Eicosatrienoic acid

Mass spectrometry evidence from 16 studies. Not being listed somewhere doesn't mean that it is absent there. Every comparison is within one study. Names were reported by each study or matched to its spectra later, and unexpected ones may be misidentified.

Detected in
- feces (Homo sapiens)	4 studies
- blood plasma (Mus musculus)	2 studies
- feces (microbial community with Homo sapiens)	2 studies
- 17CM98 cells (Canis lupus familiaris)	1 study
- Abram cells (Canis lupus familiaris)	1 study
- Angus cells (Canis lupus familiaris)	1 study
- Bliley cells (Canis lupus familiaris)	1 study
- CML10C2 cells (Canis lupus familiaris)	1 study
- CML6M cells (Canis lupus familiaris)	1 study
- CMT12 cells (Canis lupus familiaris)	1 study
- CMT27 cells (Canis lupus familiaris)	1 study
- CTAC cells (Canis lupus familiaris)	1 study
- D17 cells (Canis lupus familiaris)	1 study
- DH82 cells (Canis lupus familiaris)	1 study
- Gracie cells (Canis lupus familiaris)	1 study
- HMPOS cells (Canis lupus familiaris)	1 study
- Jones cells (Canis lupus familiaris)	1 study
- McKinley cells (Canis lupus familiaris)	1 study
- Moresco cells (Canis lupus familiaris)	1 study
- OS24 cells (Canis lupus familiaris)	1 study
- OSA8 cells (Canis lupus familiaris)	1 study
- PARKS cells (Canis lupus familiaris)	1 study
- SB cells (Canis lupus familiaris)	1 study
- STSA-1 cells (Canis lupus familiaris)	1 study
- Tyler1 cells (Canis lupus familiaris)	1 study
- Tyler2 cells (Canis lupus familiaris)	1 study
- Yamane cells (Canis lupus familiaris)	1 study
- head (Drosophila melanogaster)	1 study
- melanoma xenograft tumor (Homo sapiens with Mus musculus)	1 study
- intestinal lumen (Homo sapiens)	1 study
- stool (Homo sapiens)	1 study
- blood plasma (Homo sapiens)	1 study
- thyroid (Homo sapiens)	1 study
- liver (Macaca fascicularis)	1 study
- blood serum (Macaca fascicularis)	1 study
- hepatic portal vein serum (Macaca fascicularis)	1 study
- liver (Mus musculus)	1 study
- cecum (Mus musculus)	1 study
- cecum (Mus musculus with Tritrichomonas musculis)	1 study
- blood serum (Mus musculus)	1 study
- blood serum (Mus musculus with Tritrichomonas musculis)	1 study
- feces (Mus musculus)	1 study
- cecal contents (Mus musculus)	1 study

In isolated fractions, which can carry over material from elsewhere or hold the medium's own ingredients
- frontal cortex, extracellular vesicles (Homo sapiens)	1 study

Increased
- Crohn's disease vs non-IBD controls — human stool samples — 8.6× (n=56)
- ulcerative colitis vs non-IBD controls — human stool samples — 3.3× (n=56)
- exclusive enteral nutrition diet vs omnivore diet — stool of healthy adult volunteers — 1.9× (n=10)
- age 2 months vs birth — feces of infants and young children — 1.7× (n=40)
- Hürthle cell tumor vs normal thyroid — oncocytic (Hürthle cell) thyroid tumor tissue from people vs normal thyroid tissue from people — 3.2× (n=18)

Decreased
- 129S1 vs C57BL/6J — cecal contents of male 129S1 mice fed a high-fat diet vs cecal contents of male C57BL/6J mice fed a high-fat diet — 2.4× (n=6)
- 129S6 vs C57BL/6J — cecal contents of male 129S6 mice fed a high-fat diet vs cecal contents of male C57BL/6J mice fed a high-fat diet — 3.1× (n=6)
- vegan diet vs omnivore diet — stool of healthy adult volunteers — 2.8× (n=8)
- LCT-MCT ketogenic diet vs control diet — WM3000 human melanoma xenograft tumors in mice — 2.6× (n=12)